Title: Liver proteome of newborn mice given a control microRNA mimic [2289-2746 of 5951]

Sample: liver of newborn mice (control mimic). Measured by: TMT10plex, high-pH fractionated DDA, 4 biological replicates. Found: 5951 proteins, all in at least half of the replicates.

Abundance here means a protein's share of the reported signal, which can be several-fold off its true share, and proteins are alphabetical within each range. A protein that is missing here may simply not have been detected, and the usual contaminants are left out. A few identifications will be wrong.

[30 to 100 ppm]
- Aamp, Angio-associated migratory protein
- Abcb8, Mitochondrial potassium channel ATP-binding subunit
- Abhd16a, Phosphatidylserine lipase ABHD16A
- Acaa1a, 3-ketoacyl-CoA thiolase A, peroxisomal
- Acad12, Acyl-Coenzyme A dehydrogenase family, member 12
- Acot13, Acyl-coenzyme A thioesterase 13
- Acot3, Acyl-coenzyme A thioesterase 3
- Acy3, N-acyl-aromatic-L-amino acid amidohydrolase (carboxylate-forming)
- Adgre1, Adhesion G protein-coupled receptor E1
- Ado, 2-aminoethanethiol dioxygenase
- Adpgk, ADP-dependent glucokinase
- Adprh, ADP-ribosylhydrolase ARH1
- Adss2, Adenylosuccinate synthetase isozyme 2
- Afmid, Kynurenine formamidase
- Aif1, Allograft inflammatory factor 1
- Akap13, A-kinase anchor protein 13
- Akap8, A-kinase anchor protein 8
- Akr1c20, Akr1c20 protein
- Ankrd17, Ankyrin repeat domain-containing protein 17
- Ano10, Anoctamin-10
- Arf4, ADP-ribosylation factor 4
- Arhgap10, Rho GTPase-activating protein 10
- Arhgap25, Rho GTPase-activating protein 25
- Arhgap45, Rho GTPase-activating protein 45
- Arhgef12, Rho guanine nucleotide exchange factor 12
- Arhgef6, Rho guanine nucleotide exchange factor 6
- Arrb2, Beta-arrestin-2
- Arvcf, Splicing regulator ARVCF
- Ash2l, Set1/Ash2 histone methyltransferase complex subunit ASH2
- Aspscr1, Tether containing UBX domain for GLUT4
- Asrgl1, Isoaspartyl peptidase/L-asparaginase
- Atg16l1, Autophagy-related protein 16-1
- Atg3, Ubiquitin-like-conjugating enzyme ATG3
- Atp11c, Phospholipid-transporting ATPase 11C
- Atp5pf, ATP synthase peripheral stalk subunit F6, mitochondrial
- Atp6v0a1, V-type proton ATPase 116 kDa subunit a 1
- Atp6v1g1, V-type proton ATPase subunit G 1
- Atp6v1h, V-type proton ATPase subunit H
- Atxn10, Ataxin-10
- B4galnt1, Beta-1,4 N-acetylgalactosaminyltransferase 1
- Bag1, BAG family molecular chaperone regulator 1
- Bcam, Basal cell adhesion molecule
- Bche, Cholinesterase
- Bin1, Myc box-dependent-interacting protein 1
- Bop1, Ribosome biogenesis protein BOP1
- Brd3, Bromodomain-containing protein 3
- Bzw2, eIF5-mimic protein 1
- C1ra, Complement C1r-A subcomponent
- Ca1, Carbonic anhydrase 1
- Cand2, Cullin-associated NEDD8-dissociated protein 2
- Capn6, Calpain-6
- Casp6, Caspase-6
- Casp7, Caspase-7
- Ccar1, Cell division cycle and apoptosis regulator protein 1
- Ccdc22, Coiled-coil domain-containing protein 22
- Ccdc6, Coiled-coil domain-containing protein 6
- Cd1d1, Antigen-presenting glycoprotein CD1d1
- Cd44, CD44 antigen
- Cdc23, Cell division cycle protein 23 homolog
- Cdc42, Cell division control protein 42 homolog
- Cdh2, Cadherin-2
- Cdk11b, Cyclin-dependent kinase 11B
- Cdkn2aip, CDKN2A-interacting protein
- Cdo1, Cysteine dioxygenase type 1
- Cela2a, Chymotrypsin-like elastase family member 2A
- Cemip2, Cell surface hyaluronidase
- Chd2, Chromodomain-helicase-DNA-binding protein 2
- Cherp, Calcium homeostasis endoplasmic reticulum protein
- Chmp2b, Charged multivesicular body protein 2b
- Chmp3, Charged multivesicular body protein 3
- Ciapin1, Anamorsin
- Clasp1, CLIP-associating protein 1
- Clpp, ATP-dependent Clp protease proteolytic subunit, mitochondrial
- Cltb, Clathrin light chain B
- Clu, Clusterin
- Cnn3, Calponin-3
- Coa7, Cytochrome c oxidase assembly factor 7
- Cope, Coatomer subunit epsilon
- Coq9, Ubiquinone biosynthesis protein COQ9, mitochondrial
- Cox16, Cytochrome c oxidase assembly protein COX16 homolog, mitochondrial
- Cpa1, Carboxypeptidase A1
- Cpa2, Carboxypeptidase A2
- Cpq, Carboxypeptidase Q
- Cpsf7, Cleavage and polyadenylation specificity factor subunit 7
- Crk, Adapter molecule crk
- Crnkl1, Crooked neck-like protein 1
- Csnk1d, Casein kinase I isoform delta
- Ctr9, RNA polymerase-associated protein CTR9 homolog
- Ctsg, Cathepsin G
- Cwc15, Spliceosome-associated protein CWC15 homolog
- Cxadr, Coxsackievirus and adenovirus receptor homolog
- Cybb, NADPH oxidase 2
- Cybc1, Cytochrome b-245 chaperone 1
- Cyc1, Cytochrome c1, heme protein, mitochondrial
- Cyp2a22, Cytochrome P450
- Cyp2d22, Cytochrome P450
- Cyp3a25, Cytochrome P450 3A25
- Dazap1, DAZ-associated protein 1
- Dcaf1, DDB1- and CUL4-associated factor 1
- Dctn2, Dynactin subunit 2
- Dcun1d1, DCN1-like protein 1
- Ddx39a, ATP-dependent RNA helicase DDX39A
- Dhodh, Dihydroorotate dehydrogenase (quinone), mitochondrial
- Dhrs7b, Dehydrogenase/reductase SDR family member 7B
- Dipk2a, Divergent protein kinase domain 2A
- Dnajb12, DnaJ homolog subfamily B member 12
- Dnajc1, DnaJ homolog subfamily C member 1
- Dnajc10, DnaJ homolog subfamily C member 10
- Dnajc25, DnaJ homolog subfamily C member 25
- Dnajc9, DnaJ homolog subfamily C member 9
- Dnmt3a, DNA (cytosine-5)-methyltransferase 3A
- Dock2, Dedicator of cytokinesis protein 2
- Dpm1, Dolichol-phosphate mannosyltransferase subunit 1
- Dpp7, Dipeptidyl peptidase 2
- Dpp9, Dipeptidyl peptidase 9
- Dpysl3, Dihydropyrimidinase-related protein 3
- Ear2, Eosinophil cationic protein 2
- Ecm1, Extracellular matrix protein 1
- Edem3, ER degradation-enhancing alpha-mannosidase-like protein 3
- Eef1e1, Eukaryotic translation elongation factor 1 epsilon-1
- Ehd2, EH domain-containing protein 2
- Ehd4, EH domain-containing protein 4
- Eif4e, Eukaryotic translation initiation factor 4E
- Eif6, Eukaryotic translation initiation factor 6
- Eloa, Elongin-A
- Elovl2, Very long chain fatty acid elongase 2
- Elp2, Elongator complex protein 2
- Emg1, Ribosomal RNA small subunit methyltransferase NEP1
- Emilin1, EMILIN-1
- Eng, Endoglin
- Enoph1, Enolase-phosphatase E1
- Enpp3, Ectonucleotide pyrophosphatase/phosphodiesterase family member 3
- Epb41l1, Band 4.1-like protein 1
- Epb41l3, Band 4.1-like protein 3
- Eps15, Epidermal growth factor receptor substrate 15
- Eps15l1, Epidermal growth factor receptor substrate 15-like 1
- Erg28, Ergosterol biosynthetic protein 28 homolog
- Ergic2, Endoplasmic reticulum-Golgi intermediate compartment protein 2
- Ermp1, Endoplasmic reticulum metallopeptidase 1
- Exoc2, Exocyst complex component 2
- Exoc7, Exocyst complex component 7
- Fadd, FAS-associated death domain protein
- Fads1, Acyl-CoA (8-3)-desaturase
- Fads6, Fatty acid desaturase 6
- Fam162a, Protein FAM162A
- Fam210b, Protein FAM210B, mitochondrial
- Fam98b, Protein FAM98B
- Farp1, FERM, ARHGEF and pleckstrin domain-containing protein 1
- Farp2, FERM, ARHGEF and pleckstrin domain-containing protein 2
- Fbln5, Fibulin-5
- Fdft1, Squalene synthase
- Fhip2a, FHF complex subunit HOOK interacting protein 2A
- Fhod1, FH1/FH2 domain-containing protein 1
- Flad1, FAD synthase
- Fnbp1, Formin-binding protein 1
- Fth1, Ferritin heavy chain
- Fyb1, FYN-binding protein 1
- Gale, UDP-glucose 4-epimerase
- Gar1, H/ACA ribonucleoprotein complex subunit 1
- Gbp9, Guanylate-binding protein 9
- Gcc1, GRIP and coiled-coil domain-containing protein 1
- Gemin5, Gem-associated protein 5
- Get4, Golgi to ER traffic protein 4 homolog
- Git1, ARF GTPase-activating protein GIT1
- Git2, ARF GTPase-activating protein GIT2
- Gm4951, Interferon-gamma-inducible GTPase Ifgga2 protein
- Gmpr, GMP reductase 1
- Gmpr2, GMP reductase 2
- Gnas, Guanine nucleotide-binding protein G(s) subunit alpha isoforms XLas
- Gng12, Guanine nucleotide-binding protein G(I)/G(S)/G(O) subunit gamma-12
- Gnl1, Guanine nucleotide-binding protein-like 1
- Gnl3, Guanine nucleotide-binding protein-like 3
- Gnpda1, Glucosamine-6-phosphate deaminase 1
- Golm1, Golgi membrane protein 1
- Golph3, Golgi phosphoprotein 3
- Gopc, Golgi-associated PDZ and coiled-coil motif-containing protein
- Gpld1, Phosphatidylinositol-glycan-specific phospholipase D
- Gps1, COP9 signalosome complex subunit 1
- Gpx7, Glutathione peroxidase 7
- Gsdmd, Gasdermin-D
- Gstm7, Glutathione S-transferase Mu 7
- Gtf2a2, Transcription initiation factor IIA subunit 2
- Gtf3c4, General transcription factor 3C polypeptide 4
- Gtpbp1, GTP-binding protein 1
- Gtpbp4, GTP-binding protein 4
- H1f10, H1 histone family, member X
- H2-L, H-2 class I histocompatibility antigen, L-D alpha chain
- Hacd2, Very-long-chain (3R)-3-hydroxyacyl-CoA dehydratase 2
- Hax1, HCLS1-associated protein X-1
- Hck, Tyrosine-protein kinase HCK
- Heatr1, HEAT repeat-containing protein 1
- Hint1, Adenosine 5'-monophosphoramidase HINT1
- Hmox2, Heme oxygenase 2
- Hook1, Protein Hook homolog 1
- Hook2, Protein Hook homolog 2
- Hpf1, Histone PARylation factor 1
- Hpn, Serine protease hepsin
- Hsd17b7, 3-keto-steroid reductase/17-beta-hydroxysteroid dehydrogenase 7
- Hspa1b, Heat shock 70 kDa protein 1B
- Hspbp1, Hsp70-binding protein 1
- Igfbp2, Insulin-like growth factor-binding protein 2
- Ighv9-4, Immunoglobulin heavy variable 9-4
- Ik, Protein Red
- Il16, Pro-interleukin-16
- Inpp1, Inositol polyphosphate 1-phosphatase
- Ints3, Integrator complex subunit 3
- Irgm2, Immunity-related GTPase family M protein 2
- Isoc1, Isochorismatase domain-containing protein 1
- Ist1, IST1 homolog
- Itsn2, Intersectin-2
- Jpt2, Jupiter microtubule associated homolog 2
- Kdsr, 3-ketodihydrosphingosine reductase
- Keg1, Glycine N-acyltransferase-like protein Keg1
- Kif1b, Kinesin-like protein KIF1B
- Kif21a, Kinesin-like protein KIF21A
- Kif2a, Kinesin-like protein KIF2A
- Kpna1, Importin subunit alpha-5
- L3hypdh, Trans-L-3-hydroxyproline dehydratase
- Lamb2, Laminin subunit beta-2
- Lancl1, Glutathione S-transferase LANCL1
- Larp7, La-related protein 7
- Ldhb, L-lactate dehydrogenase B chain
- Lipt2, Octanoyl-[acyl-carrier-protein]:protein N-octanoyltransferase LIPT2, mitochondrial
- Lpp, Lipoma-preferred partner homolog
- Lsp1, Lymphocyte-specific protein 1
- Lyar, Cell growth-regulating nucleolar protein
- Lyn, Tyrosine-protein kinase Lyn
- Lypla1, Acyl-protein thioesterase 1
- Lypla2, Acyl-protein thioesterase 2
- Lyrm4, LYR motif-containing protein 4
- Lyz2, Lysozyme C-2
- Lztfl1, Leucine zipper transcription factor-like protein 1
- Magoh, Protein mago nashi homolog
- Maip1, m-AAA protease-interacting protein 1, mitochondrial
- Maoa, Amine oxidase [flavin-containing] A
- Mapk3, Mitogen-activated protein kinase 3
- Mat2b, Methionine adenosyltransferase 2 subunit beta
- Mcat, Malonyl-CoA-acyl carrier protein transacylase, mitochondrial
- Mettl26, Methyltransferase-like 26
- Mettl7a1, Methyltransferase-like 7A1
- Mrpl15, Large ribosomal subunit protein uL15m
- Mrpl2, Large ribosomal subunit protein uL2m
- Mrpl3, Large ribosomal subunit protein uL3m
- Mrpl37, Large ribosomal subunit protein mL37
- Mrpl4, Large ribosomal subunit protein uL4m
- Mrpl53, Large ribosomal subunit protein mL53
- Mrpl58, Large ribosomal subunit protein mL62
- Mrps30, Large ribosomal subunit protein mL65
- Msrb2, Methionine-R-sulfoxide reductase B2, mitochondrial
- Mtap, S-methyl-5'-thioadenosine phosphorylase
- Mtpn, Myotrophin
- Myadm, Myeloid-associated differentiation marker
- Myg1, MYG1 exonuclease
- Myo1e, Unconventional myosin-Ie
- Myom1, Myomesin-1
- Nagk, N-acetyl-D-glucosamine kinase
- Nap1l1, Nucleosome assembly protein 1-like 1
- Napg, Gamma-soluble NSF attachment protein
- Naxe, NAD(P)H-hydrate epimerase
- Ncapg, Non-SMC condensin I complex, subunit G
- Ncaph, Condensin complex subunit 2
- Ncf2, Neutrophil cytosol factor 2
- Nck1, SH2/SH3 adapter protein Nck1
- Ndufs5, NADH dehydrogenase [ubiquinone] iron-sulfur protein 5
- Ndufs6, NADH dehydrogenase [ubiquinone] iron-sulfur protein 6, mitochondrial
- Ndufs7, NADH dehydrogenase [ubiquinone] iron-sulfur protein 7, mitochondrial
- Ndufs8, NADH dehydrogenase [ubiquinone] iron-sulfur protein 8, mitochondrial
- Nfkb1, Nuclear factor NF-kappa-B p105 subunit
- Nfxl1, Nuclear transcription factor, X-box-binding-like 1
- Nid2, Nidogen-2
- Nifk, MKI67 FHA domain-interacting nucleolar phosphoprotein
- Nisch, Nischarin
- Nmi, N-myc-interactor
- Nob1, RNA-binding protein NOB1
- Nop14, Nucleolar protein 14
- Nosip, Nitric oxide synthase-interacting protein
- Npc1, NPC intracellular cholesterol transporter 1
- Nptn, Neuroplastin
- Nr3c1, Glucocorticoid receptor
- Nt5c2, Cytosolic purine 5'-nucleotidase
- Nudcd1, NudC domain-containing protein 1
- Nudt7, Peroxisomal coenzyme A diphosphatase NUDT7
- Nup107, Nuclear pore complex protein Nup107
- Nup50, Nuclear pore complex protein Nup50
- Obscn, Obscurin
- Odr4, Protein odr-4 homolog
- Optn, Optineurin
- Osbpl8, Oxysterol-binding protein-related protein 8
- Oxa1l, Mitochondrial inner membrane protein OXA1L
- Oxct1, Succinyl-CoA:3-ketoacid coenzyme A transferase 1, mitochondrial
- Oxsm, 3-oxoacyl-[acyl-carrier-protein] synthase, mitochondrial
- P2rx4, P2X purinoceptor 4
- Pakap, PALM2-AKAP2 fusion protein
- Papss1, Bifunctional 3'-phosphoadenosine 5'-phosphosulfate synthase 1
- Parn, Poly(A)-specific ribonuclease PARN
- Pbld2, Phenazine biosynthesis-like domain-containing protein 2
- Pcmt1, Protein-L-isoaspartate(D-aspartate) O-methyltransferase
- Pdxk, Pyridoxal kinase
- Pes1, Pescadillo homolog
- Pex6, Peroxisomal ATPase PEX6
- Pgghg, Protein-glucosylgalactosylhydroxylysine glucosidase
- Pik3r1, Phosphatidylinositol 3-kinase regulatory subunit alpha
- Pin1, Peptidyl-prolyl cis-trans isomerase NIMA-interacting 1
- Pkn2, Serine/threonine-protein kinase N2
- Pla2g6, 85/88 kDa calcium-independent phospholipase A2
- Pld3, 5'-3' exonuclease PLD3
- Plpp3, Phospholipid phosphatase 3
- Pls3, Plastin-3
- Pmpcb, Mitochondrial-processing peptidase subunit beta
- Pmvk, Phosphomevalonate kinase
- Pnkp, Bifunctional polynucleotide phosphatase/kinase
- Pnpla8, Calcium-independent phospholipase A2-gamma
- Pofut2, GDP-fucose protein O-fucosyltransferase 2
- Polr2c, DNA-directed RNA polymerase II subunit RPB3
- Pop1, Processing of 1, ribonuclease P/MRP family, (S. cerevisiae)
- Ppfia1, Ppfia1 protein
- Ppip5k2, Inositol hexakisphosphate and diphosphoinositol-pentakisphosphate kinase 2
- Ppm1f, Protein phosphatase 1F
- Ppm1k, Protein phosphatase Mn(2+)-dependent 1K
- Ppox, Protoporphyrinogen oxidase
- Ppp1r9b, Neurabin-2
- Ppp4r3a, Serine/threonine-protein phosphatase 4 regulatory subunit 3A
- Ppwd1, Peptidylprolyl isomerase domain and WD repeat-containing protein 1
- Prkra, Interferon-inducible double-stranded RNA-dependent protein kinase activator A
- Prmt5, Protein arginine N-methyltransferase 5
- Proc, Vitamin K-dependent protein C
- Prp4k, Serine/threonine-protein kinase PRP4 homolog
- Prune1, Exopolyphosphatase PRUNE1
- Psmd9, 26S proteasome non-ATPase regulatory subunit 9
- Ptk7, Inactive tyrosine-protein kinase 7
- Ptpn1, Tyrosine-protein phosphatase non-receptor type 1
- Ptprf, Receptor-type tyrosine-protein phosphatase F
- Pus7, Pseudouridylate synthase 7 homolog
- Pwp1, Periodic tryptophan protein 1 homolog
- Pyhin1, Pyrin and HIN domain-containing protein 1
- Pym1, Partner of Y14 and mago
- Q80WR5, UPF0688 protein C1orf174 homolog
- Q8WUR0, Protein C19orf12 homolog
- Rab27a, Ras-related protein Rab-27A
- Raf1, RAF proto-oncogene serine/threonine-protein kinase
- Rai14, Ankycorbin
- Ralb, Ras-related protein Ral-B
- Rbm12, RNA-binding protein 12
- Rcn1, Reticulocalbin-1
- Reep5, Receptor expression-enhancing protein 5
- Rfc2, Replication factor C subunit 2
- Rfc3, Replication factor C subunit 3
- Rmdn2, Regulator of microtubule dynamics protein 2
- Rnf20, E3 ubiquitin-protein ligase BRE1A
- Romo1, Reactive oxygen species modulator 1
- Rp2, Protein XRP2
- Rras2, Ras-related protein R-Ras2
- Rrm2, Ribonucleoside-diphosphate reductase subunit M2
- Rrp12, RRP12-like protein
- Safb2, Scaffold attachment factor B2
- Sc5d, Lathosterol oxidase
- Scarb2, Lysosome membrane protein 2
- Scrib, Protein scribble homolog
- Scyl2, SCY1-like protein 2
- Sds, L-serine dehydratase/L-threonine deaminase
- Sec11a, Signal peptidase complex catalytic subunit SEC11A
- Sec23b, Protein transport protein Sec23B
- Selenos, Selenoprotein S
- Serpind1, Heparin cofactor 2
- Serpinf1, Pigment epithelium-derived factor
- Serping1, Plasma protease C1 inhibitor
- Sf1, Splicing factor 1
- Sgpp1, Sphingosine-1-phosphate phosphatase 1
- Sh3bgrl3, SH3 domain-binding glutamic acid-rich-like protein 3
- Shpk, Sedoheptulokinase
- Skic2, Superkiller complex protein 2
- Slc25a12, Electrogenic aspartate/glutamate antiporter SLC25A12, mitochondrial
- Slc39a14, Metal cation symporter ZIP14
- Slc4a4, Electrogenic sodium bicarbonate cotransporter 1
- Slirp, SRA stem-loop-interacting RNA-binding protein, mitochondrial
- Sltm, SAFB-like transcription modulator
- Smap, Small acidic protein
- Smap1, Stromal membrane-associated protein 1
- Smarcd2, SWI/SNF-related matrix-associated actin-dependent regulator of chromatin subfamily D member 2
- Snca, Alpha-synuclein
- Sod3, Extracellular superoxide dismutase [Cu-Zn]
- Sorbs2, Sorbin and SH3 domain-containing protein 2
- Sorbs3, Vinexin
- Spcs3, Signal peptidase complex subunit 3
- Specc1, Cytospin-B
- Spg7, Mitochondrial inner membrane m-AAA protease component paraplegin
- Srm, Spermidine synthase
- Srp14, Signal recognition particle 14 kDa protein
- Ssr4, Translocon-associated protein subunit delta
- Ssu72, RNA polymerase II subunit A C-terminal domain phosphatase SSU72
- Stag2, Cohesin subunit SA-2
- Stambp, STAM-binding protein
- Stat6, Signal transducer and transcription activator 6
- Stk3, Serine/threonine-protein kinase 3
- Strn, Striatin
- Stub1, E3 ubiquitin-protein ligase CHIP
- Stx5, Syntaxin-5
- Stxbp2, Syntaxin-binding protein 2
- Surf1, Surfeit locus protein 1
- Syvn1, E3 ubiquitin-protein ligase synoviolin
- Tapbp, Tapasin
- Tbc1d8b, TBC1 domain family member 8B
- Tbcd, Tubulin-specific chaperone D
- Tdrd7, Tudor domain-containing protein 7
- Thoc5, THO complex subunit 5 homolog
- Thumpd1, THUMP domain-containing protein 1
- Thumpd3, tRNA (guanine(6)-N(2))-methyltransferase THUMP3
- Thyn1, Thymocyte nuclear protein 1
- Tm7sf2, Delta(14)-sterol reductase TM7SF2
- Tm9sf3, Transmembrane 9 superfamily member 3
- Tmco1, Calcium load-activated calcium channel
- Tmem11, Transmembrane protein 11, mitochondrial
- Tmem30a, Cell cycle control protein 50A
- Tmt1b, Thiol S-methyltransferase TMT1B
- Tnnt3, Troponin T, fast skeletal muscle
- Tnpo3, Transportin-3
- Tns3, Tensin-3
- Tpp1, Tripeptidyl-peptidase 1
- Trappc13, Trafficking protein particle complex subunit 13
- Trip4, Activating signal cointegrator 1
- Trmt5, tRNA (guanine(37)-N(1))-methyltransferase
- Ttc1, Tetratricopeptide repeat protein 1
- Tubb6, Tubulin beta-6 chain
- Twf2, Twinfilin-2
- Tysnd1, Peroxisomal leader peptide-processing protease
- Uap1, UDP-N-acetylhexosamine pyrophosphorylase
- Uba3, NEDD8-activating enzyme E1 catalytic subunit
- Uba6, Ubiquitin-like modifier-activating enzyme 6
- Ube2k, Ubiquitin-conjugating enzyme E2 K
- Ube2z, Ubiquitin-conjugating enzyme E2 Z
- Ube4a, Ubiquitin conjugation factor E4 A
- Ubl4a, Ubiquitin-like protein 4A
- Ubl5, Ubiquitin-like protein 5
- Ublcp1, Ubiquitin-like domain-containing CTD phosphatase 1
- Ufm1, Ubiquitin-fold modifier 1
- Ugt1a6, UDP-glucuronosyltransferase 1A6
- Ugt2b35, UDP-glucuronosyltransferase
- Unc45a, Protein unc-45 homolog A
- Upf2, Regulator of nonsense transcripts 2
- Use1, Vesicle transport protein USE1
- Utp20, Small subunit processome component 20 homolog
- Vcpip1, Deubiquitinating protein VCPIP1
- Vkorc1, Vitamin K epoxide reductase complex subunit 1
- Vkorc1l1, Vitamin K epoxide reductase complex subunit 1-like protein 1
- Vti1b, Vesicle transport through interaction with t-SNAREs homolog 1B
- Vwf, von Willebrand factor
- Wapl, Wings apart-like protein homolog
- Washc2, WASH complex subunit 2
- Washc5, WASH complex subunit 5
- Wdfy4, WD repeat- and FYVE domain-containing protein 4
- Wdr26, WD repeat-containing protein 26
- Wdr82, WD repeat-containing protein 82
- Xpo5, Exportin-5
- Xylb, Xylulose kinase
- Ykt6, Synaptobrevin homolog YKT6
- Ythdf3, YTH domain-containing family protein 3
- Yy1, Transcriptional repressor protein YY1
- Zc3h11a, Zinc finger CCCH domain-containing protein 11A